**Rattus norvegicus Pofut1 (GDP-fucose protein O-fucosyltransferase 1)**

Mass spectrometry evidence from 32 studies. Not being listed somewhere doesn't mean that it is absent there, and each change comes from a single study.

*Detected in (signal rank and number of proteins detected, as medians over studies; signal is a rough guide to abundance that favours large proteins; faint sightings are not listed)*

- INS-1E cells  rank 1400 of 6300 (2 studies, 1300 to 1600)
- RCS cells  rank 1300 of 3400 (1 study)
- INS-1 cells  rank 1700 of 5000 (1 study)
- bone marrow mesenchymal stromal cells  rank 2300 of 7300 (1 study)
- submandibular gland  rank 2100 of 4700 (1 study)
- PC12 cells  rank 1800 of 3700 (2 studies, 1800 to 1900)
- prostate  rank 1900 of 3900 (1 study)
- INS-1 832/13 cells  rank 1800 of 3200 (1 study)
- ovary  rank 1600 of 2400 (1 study)
- spinal cord  rank 2700 of 6600 (3 studies, 2600 to 2800)
- glomerulus  rank 2700 of 6200 (1 study)
- astrocytes  rank 2300 of 3700 (1 study)
- cultured neuronal cells  rank 3000 of 6300 (1 study)
- atrial cardiomyocytes  rank 2700 of 4400 (1 study)
- kidney  rank 3500 of 7600 (2 studies, 2900 to 4200)
- kidney tubules  rank 3100 of 5900 (1 study)
- neurointermediate lobe of pituitary  rank 3500 of 7400 (2 studies, 2700 to 4400)
- brain  rank 3400 of 6100 (2 studies, 2600 to 4200)
- heart primordium  rank 4000 of 7200 (1 study)
- cerebellar white matter  rank 3300 of 4900 (1 study)
- NR8383 cells  rank 3800 of 6000 (1 study)
- hippocampus  rank 4700 of 8500 (2 studies, 4700 to 4800)
- right atrium  rank 4000 of 5700 (1 study)

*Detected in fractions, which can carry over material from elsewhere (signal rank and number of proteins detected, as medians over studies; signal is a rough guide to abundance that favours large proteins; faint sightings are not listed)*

- INS-1E cells, membranes  rank 670 of 9300 (1 study)

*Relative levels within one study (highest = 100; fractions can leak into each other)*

- fractions of INS-1E cells: membranes 100, whole 36, nucleus 10, cytoplasm 2

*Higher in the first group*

- Tbx18 transduction vs GFP transduction, in neonatal rat ventricular myocytes in culture: 1.3× (n=5)

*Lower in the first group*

- angiotumoroid (tumor cells plus microvascular fragments) vs tumor cell spheroid, in angiotumoroids of primary rat breast tumor cells co-cultured with adipose-derived microvascular fragments in low-attachment culture vs spheroids of primary rat breast tumor cells grown in low-attachment culture: 1.8× (n=4)

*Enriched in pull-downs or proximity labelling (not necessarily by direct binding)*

- UV crosslinking vs no UV, after pacSph labelling, in streptavidin pull-downs of pacSph-labelled sphingolipid-protein complexes from Sgpl1-knockout rat Ins1E cells: 5.4× (n=4, technical repeats)

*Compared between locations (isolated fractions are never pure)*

- cytoplasm vs total lysate, in Rattus norvegicus INS-1E cells: 21× lower (n=3)
- membrane fraction vs total lysate, in Rattus norvegicus INS-1E cells: 2.3× higher (n=3)
- nucleus vs total lysate, in Rattus norvegicus INS-1E cells: 3.5× lower (n=3)